**GLYMA_14G101900 (Transmembrane protein), Glycine max**

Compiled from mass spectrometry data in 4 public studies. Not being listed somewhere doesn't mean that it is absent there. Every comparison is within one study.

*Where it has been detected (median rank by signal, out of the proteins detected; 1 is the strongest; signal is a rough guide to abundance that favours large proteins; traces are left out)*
* tofu: rank 420 of 1300 (1 study)
* tempeh (microbial community with Glycine max): rank 420 of 1100 (1 study)
* alternative protein food: rank 1400 of 4300 (1 study)
* radicle: rank 1700 of 3100 (1 study)
* seed: rank 2100 of 3500 (1 study)